Title: Tle4 – Transducin-like enhancer protein 4 in Mus musculus

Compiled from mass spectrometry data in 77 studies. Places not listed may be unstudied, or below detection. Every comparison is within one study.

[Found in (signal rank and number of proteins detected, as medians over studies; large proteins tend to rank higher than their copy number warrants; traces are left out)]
- CGR8 cells [#1600 of 6000 (1 study)]
- spinal cord stem cell cultures [#2500 of 7700 (1 study)]
- somites [#2700 of 7800 (1 study)]
- blastocyst [#2300 of 5200 (2 studies, 2300 to 2400)]
- embryonic stem cells [#2400 of 5400 (12 studies, middle half 1800 to 3100)]
- posterior presomitic mesoderm [#2900 of 7800 (1 study)]
- anterior presomitic mesoderm [#3000 of 7800 (1 study)]
- blood progenitor cells [#3200 of 8300 (1 study)]
- neural stem cells [#3200 of 6500 (2 studies, 1400 to 5000)]
- hepatoma cells [#3700 of 8600 (1 study)]
- B cells [#3300 of 7000 (2 studies, 3200 to 3400)]
- microglia [#3400 of 7200 (4 studies, 2800 to 3600)]
- forebrain excitatory neurons [#2800 of 4700 (1 study)]
- pluripotent stem cells [#3500 of 7000 (1 study)]
- retina [#3600 of 7300 (1 study)]
- T cells [#3700 of 7400 (1 study)]
- small intestine epithelium [#3000 of 4900 (1 study)]
- spermatogonia [#3700 of 7300 (1 study)]
- thalamus [#4100 of 8800 (1 study)]
- spinal cord macrophages [#4000 of 8400 (1 study)]
- small intestine [#3800 of 6900 (1 study)]
- MutuDC cells [#3600 of 6400 (1 study)]
- cerebral cortex [#4300 of 8600 (1 study)]
- spermatocytes [#4000 of 7000 (1 study)]
- bone marrow-derived macrophages [#4300 of 7800 (3 studies, 2600 to 5200)]
- mini-oocytes [#3800 of 6000 (1 study)]
- colon epithelial cells [#4400 of 7700 (1 study)]
- gastruloids [#3800 of 5500 (1 study)]
- forebrain [#4400 of 7600 (1 study)]
- testis [#4800 of 8600 (1 study)]
- head [#3900 of 5800 (1 study)]
- hippocampus [#4400 of 7000 (4 studies, 2900 to 4600)]
- spleen [#4800 of 8300 (1 study)]
- bone marrow [#4200 of 6200 (1 study)]
- NSC-34 cells [#4200 of 6300 (1 study)]
- brain [#4900 of 8300 (3 studies, 4700 to 6100)]
- cortical neurons [#4900 of 8600 (1 study)]
- bone marrow inflammatory monocytes [#4400 of 6700 (1 study)]
- CD4+ T cells [#4700 of 7500 (2 studies, 4600 to 4800)]
- ML-1 cells [#4700 of 7000 (1 study)]
- cortex [#4600 of 6700 (1 study)]
- Th2 cells [#4900 of 7100 (1 study)]
- glomeruli [#6100 of 9700 (1 study)]
- lung [#6600 of 9700 (1 study)]

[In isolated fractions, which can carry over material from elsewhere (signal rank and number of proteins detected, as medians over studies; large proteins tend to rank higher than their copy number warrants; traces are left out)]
- early differentiated embryonic stem cells, chromatin [#1200 of 4200 (1 study)]
- embryonic stem cells, chromatin [#1400 of 5400 (2 studies, 740 to 2000)]

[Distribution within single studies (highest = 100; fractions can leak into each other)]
- blastocyst 100, morula 43, 8-cell embryo 33
- microglia 100, BV-2 cells 8

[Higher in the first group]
- mouse oocytes and preimplantation embryos; 8-cell embryo vs 4-cell embryo: quantified only in 8-cell (n=3)
- primary B cells from mouse lymph nodes; activated vs naive: 2.8× (n=3)
- B cells purified from lymph nodes of adult C57BL/6 mice; anti-CD40 + IL-4 (40 h) vs naive: 4.7× (n=3)
- B cells purified from lymph nodes of adult C57BL/6 mice; anti-IgM (40 h) vs naive: 2.4× (n=3)
- B cells purified from lymph nodes of adult C57BL/6 mice; anti-IgM + anti-CD40 + IL-4 (40 h) vs naive: 3.7× (n=3)
- B cells purified from lymph nodes of adult C57BL/6 mice; anti-IgM + IL-4 (40 h) vs naive: 5.2× (n=3)
- mouse embryonic stem cells (E14TG2a) differentiated towards epiblast-like cells; 24 h of epiblast-like cell induction vs untreated: 2.2× (n=4)
- mouse embryonic stem cells (E14TG2a) differentiated towards epiblast-like cells; 48 h of epiblast-like cell induction vs untreated: 2× (n=4)
- epiblast-like cells differentiated for 48 h from mouse J1 embryonic stem cells vs naive mouse J1 embryonic stem cells cultured in 2i/LIF; epiblast-like cells (48 h differentiation) vs naive embryonic stem cells, both wild type: 1.6× (n=3)
- mouse embryonic stem cell-derived gastruloids; 48 h vs 0 h: 1.6× (n=3)
- medium conditioned for 24 h by gonadal white adipose tissue adipocytes from high-fat-diet-fed mice; medium from Atg7 knockout adipocytes vs medium from wild type adipocytes, both on high-fat diet: 1.6× (n=4)
- cultured mouse keratinocytes co-cultured with dermal fibroblasts; Foxn1 overexpression vs GFP control, both in normoxia: 2.3×
- retina of Oat mutant mouse line; Oat knockout vs heterozygous: 7.4× (n=4)
- sorted male germ cells from mouse testis; round spermatids vs late diplotene spermatocytes: quantified only in Round spermatids (n=3)

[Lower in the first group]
- splenic CD23+ B cells from mice, purified and stimulated in vitro; TLR9 ligand added vs none, in wild-type B cells stimulated with anti-IgM and anti-CD40: 2.3× (n=4)
- splenic CD23+ B cells from mice, purified and stimulated in vitro; TLR9 ligand added vs none, in Rock1 knockout B cells stimulated with anti-IgM and anti-CD40: 2.1× (n=4)
- single pre-implantation mouse embryos; mTOR inhibitor (5 days) vs normal E4.5: 1.8× (n=4)
- primary CD4+ T cells from mice transduced with an empty vector; CD3/CD28 activation for 48 h vs non-stimulated, empty vector: 1.7× (n=4)
- CD8+ T cells from wild-type mice; CD3/CD28 stimulation for 48 h vs not stimulated, Foxk1 knockout: 3.5× (n=4)
- mouse embryonic stem cell-derived gastruloids; 72 h vs 0 h: 1.8× (n=3)
- oocytes isolated from mouse ovaries; postnatal day 15 vs day 10: quantified only in P10 (n=6)
- sorted male germ cells from mouse testis; early pachytene vs zygotene spermatocytes: 2× (n=3)
- sorted male germ cells from mouse testis; early diplotene vs late pachytene spermatocytes: 1.8× (n=3)

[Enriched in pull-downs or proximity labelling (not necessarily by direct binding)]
- biotin-phenol proximity-labeled streptavidin pull-downs from AAV-infected primary mouse cortical neurons; APEX2-CDK3 proximity labeling vs control AAV: quantified only in APEX2-CDK3 (n=3)
- anti-PROX1 and control IgG chromatin pull-downs from crosslinked nuclear extracts of liver of adult C57BL/6N mice; PROX1 pull-down vs control IgG: quantified only in PROX1 (n=4)

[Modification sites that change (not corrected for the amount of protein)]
- S206 phosphorylation (Q62441): mouse Ba/F3 pro-B cells expressing JAK2; JAK2 V617F vs wild-type JAK2, both untreated: 1.6× lower (n=4)
- S206 phosphorylation (Q62441): mouse Ba/F3 pro-B cells expressing JAK2; EPO vs untreated, wild-type JAK2: 2.3× lower (n=4)
- S206 phosphorylation (Q62441): mouse Ba/F3 pro-B cells expressing JAK2; ruxolitinib and EPO vs EPO alone, wild-type JAK2: 2.4× higher (n=4)
- S208 phosphorylation (Q62441): mouse Ba/F3 pro-B cells expressing JAK2; JAK2 V617F vs wild-type JAK2, both untreated: 1.6× lower (n=4)
- S208 phosphorylation (Q62441): mouse Ba/F3 pro-B cells expressing JAK2; EPO vs untreated, wild-type JAK2: 1.7× lower (n=4)
- S208 phosphorylation (Q62441): mouse Ba/F3 pro-B cells expressing JAK2; ruxolitinib and EPO vs EPO alone, wild-type JAK2: 1.7× higher (n=4)
- S208 phosphorylation (Q62441): mouse Ba/F3 cells expressing FLT3-ITD with the insertion in the juxtamembrane domain; quizartinib (24 h) vs untreated: 2× higher (n=4)
- S208 phosphorylation (Q62441): mouse NMuMG mammary epithelial cells stably expressing the indicated construct; full-length Fgfr2 overexpression vs GFP: 1.6× lower (n=4)
- S222 phosphorylation (Q62441): Erk1-knockout, Erk2-null mouse embryonic stem cells expressing analogue-sensitive Erk2 Q103A and inducible cRAF-ErT2; 4OHT induction of cRAF-ErT2 (2 h) vs non-induced, both with DMSO: 2.1× higher (n=3)
- S222 phosphorylation (Q62441): Erk1-knockout, Erk2-null mouse embryonic stem cells expressing analogue-sensitive Erk2 Q103A and inducible cRAF-ErT2; 1-NM-PP1 vs DMSO pretreatment, both with 4OHT induction: 2.3× lower (n=3)
- S222 phosphorylation (Q62441): hippocampus of adult male C57BL/6N mice; pilocarpine-induced status epilepticus vs mock treatment, both 4 h after, diazepam given to both: 2.6× higher (n=4)
- S250 phosphorylation (Q62441): mouse embryonic stem cells (E14TG2a) differentiated towards epiblast-like cells; 24 h of epiblast-like cell induction vs untreated: 4.4× higher (n=4)
- S265 phosphorylation (Q62441): mouse Ba/F3 pro-B cells expressing JAK2; JAK2 V617F vs wild-type JAK2, both untreated: 1.8× higher (n=4)
- S265 phosphorylation (Q62441): mouse Ba/F3 pro-B cells expressing JAK2; ruxolitinib and EPO vs EPO alone, wild-type JAK2: 2.5× lower (n=4)
- S269 phosphorylation (Q62441): mouse Ba/F3 pro-B cells expressing JAK2; ruxolitinib and EPO vs EPO alone, wild-type JAK2: 2.3× lower (n=4)
- S292 phosphorylation (Q62441): mouse Ba/F3 pro-B cells expressing JAK2; JAK2 V617F vs wild-type JAK2, both untreated: quantified only in V617F untreated (n=4)
- S292 phosphorylation (Q62441): mouse Ba/F3 pro-B cells expressing JAK2; EPO vs untreated, wild-type JAK2: quantified only in WT EPO (n=4)
- S292 phosphorylation (Q62441): mouse embryonic stem cells (E14TG2a) differentiated towards epiblast-like cells; 24 h of epiblast-like cell induction vs untreated: 3× higher (n=4)
- S292 phosphorylation (Q62441): mouse NIH3T3 cell clones stably expressing human Erk1; day 3 vs day 1 after plating, Erk1 R84H: 1.8× higher (n=3)
- S292 phosphorylation (Q62441): mouse NMuMG mammary epithelial cells stably expressing the indicated construct; full-length Fgfr2 overexpression vs GFP: 1.6× lower (n=4)